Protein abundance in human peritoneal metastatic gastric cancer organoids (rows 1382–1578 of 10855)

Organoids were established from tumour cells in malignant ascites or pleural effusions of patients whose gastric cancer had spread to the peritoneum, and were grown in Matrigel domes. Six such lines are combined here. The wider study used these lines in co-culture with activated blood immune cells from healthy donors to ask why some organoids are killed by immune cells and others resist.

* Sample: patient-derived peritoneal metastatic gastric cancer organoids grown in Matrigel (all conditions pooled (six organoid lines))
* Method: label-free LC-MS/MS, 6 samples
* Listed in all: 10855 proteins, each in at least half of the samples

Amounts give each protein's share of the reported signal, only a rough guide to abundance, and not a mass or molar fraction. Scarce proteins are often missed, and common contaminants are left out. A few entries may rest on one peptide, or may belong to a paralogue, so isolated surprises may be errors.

rank,symbol,share (%)
1382,FBP1,0.013
1383,NUCKS1,0.013
1384,TRIM25,0.013
1385,KPNA4,0.013
1386,SLK,0.013
1387,SEC24C,0.013
1388,MIX23,0.013
1389,MCM4,0.013
1390,RAB21,0.013
1391,FUBP3,0.013
1392,JTB,0.013
1393,TOR1AIP1,0.013
1394,KTN1,0.013
1395,TMED1,0.013
1396,MICOS10,0.013
1397,OXSR1,0.013
1398,NDUFS7,0.013
1399,DECR2,0.013
1400,NUP205,0.013
1401,FHL2,0.013
1402,MYBBP1A,0.013
1403,CTNNBL1,0.013
1404,DERL1,0.013
1405,EPS8L3,0.013
1406,ATP6V0A1,0.013
1407,UBQLN1,0.013
1408,CHTOP,0.013
1409,PELO,0.013
1410,LRBA,0.013
1411,DCXR,0.013
1412,RAP2B,0.013
1413,MRPL17,0.013
1414,EMC7,0.013
1415,SELENBP1,0.013
1416,ACBD5,0.013
1417,NDUFB9,0.013
1418,ABCF1,0.013
1419,USP5,0.013
1420,IL18,0.013
1421,MAPK15,0.013
1422,ADSS2,0.013
1423,TMEM70,0.013
1424,DDX27,0.013
1425,SPINT2,0.013
1426,H1-4,0.013
1427,SMU1,0.013
1428,TXNRD2,0.013
1429,FKBP9,0.013
1430,MYH10,0.013
1431,PRPF40A,0.013
1432,SEC13,0.013
1433,HDHD5,0.013
1434,PXDN,0.013
1435,EPHA2,0.013
1436,CNBP,0.013
1437,GNA13,0.013
1438,LGMN,0.013
1439,SRSF4,0.013
1440,DDX18,0.013
1441,PSMD6,0.013
1442,MBOAT7,0.013
1443,VAMP8,0.013
1444,MECR,0.013
1445,NDUFB5,0.013
1446,PAM16,0.013
1447,SLC27A4,0.013
1448,EBNA1BP2,0.013
1449,RBM4,0.013
1450,COG6,0.013
1451,LPCAT3,0.013
1452,PDLIM5,0.013
1453,SPR,0.013
1454,MRPS22,0.013
1455,PLGRKT,0.013
1456,TACSTD2,0.013
1457,PDCD10,0.013
1458,BAG6,0.013
1459,BPNT1,0.013
1460,ATP13A1,0.013
1461,AADAC,0.013
1462,M6PR,0.013
1463,ERMP1,0.013
1464,CNIH4,0.012
1465,CERS2,0.012
1466,RECQL,0.012
1467,PRMT5,0.012
1468,KLK10,0.012
1469,NCSTN,0.012
1470,SF3B6,0.012
1471,NDUFC2,0.012
1472,KIFC1,0.012
1473,TOP2B,0.012
1474,SDCBP2,0.012
1475,TRMT10C,0.012
1476,ABI1,0.012
1477,LNPEP,0.012
1478,TMEM87B,0.012
1479,CHMP2B,0.012
1480,SLC2A1,0.012
1481,ATP6V1G1,0.012
1482,ATP6V1B2,0.012
1483,TCEA1,0.012
1484,BRD10,0.012
1485,TTN,0.012
1486,SYAP1,0.012
1487,NFS1,0.012
1488,GATD3,0.012
1489,PARP4,0.012
1490,LSM2,0.012
1491,MRPS18B,0.012
1492,CTBP1,0.012
1493,ABCE1,0.012
1494,FUNDC2,0.012
1495,PANX1,0.012
1496,LAMA2,0.012
1497,SEC23A,0.012
1498,CMBL,0.012
1499,MCTS1,0.012
1500,GFUS,0.012
1501,TMED3,0.012
1502,LSM6,0.012
1503,RER1,0.012
1504,TOP2A,0.012
1505,RDH11,0.012
1506,PSMB8,0.012
1507,UPF1,0.012
1508,BOP1,0.012
1509,POLR1C,0.012
1510,DTYMK,0.012
1511,SEC62,0.012
1512,SEPTIN11,0.012
1513,ISOC1,0.012
1514,RBM47,0.012
1515,MRPL23,0.012
1516,FASTKD5,0.012
1517,RETSAT,0.012
1518,HSPA2,0.012
1519,FGFR2,0.012
1520,POFUT1,0.012
1521,MRPS28,0.012
1522,ABHD12,0.012
1523,ZC3HAV1,0.012
1524,TCERG1,0.012
1525,RMDN3,0.012
1526,SEC63,0.012
1527,MRPL19,0.012
1528,DHRS7,0.012
1529,MRPL9,0.012
1530,STOM,0.012
1531,ACADSB,0.012
1532,LSM4,0.012
1533,CYP3A5,0.012
1534,RAB9A,0.012
1535,PQBP1,0.012
1536,MAGED2,0.012
1537,WSCD1,0.012
1538,CAT,0.012
1539,GALNT3,0.012
1540,DYNLRB1,0.012
1541,ATL3,0.012
1542,CAMK2D,0.012
1543,PACSIN2,0.012
1544,CSDE1,0.012
1545,MRPS2,0.012
1546,PFKL,0.012
1547,PIP4K2C,0.012
1548,MAP7,0.012
1549,RP2,0.012
1550,UACA,0.012
1551,NUCB2,0.012
1552,MRPL11,0.012
1553,SLC25A22,0.012
1554,MRPL37,0.012
1555,TSN,0.012
1556,PABPN1,0.012
1557,NUP155,0.012
1558,ABHD10,0.012
1559,SFXN3,0.012
1560,LUC7L2,0.012
1561,MRPS31,0.012
1562,FUCA2,0.012
1563,MTCH1,0.012
1564,TBRG4,0.012
1565,TMX2,0.012
1566,PYM1,0.012
1567,MTAP,0.012
1568,NUMA1,0.012
1569,MRPS7,0.012
1570,CLDN4,0.012
1571,PTBP3,0.012
1572,DDX23,0.011
1573,FBLN1,0.011
1574,DAP3,0.011
1575,PRPF6,0.011
1576,DST,0.011
1577,GCLC,0.011
1578,NNT,0.011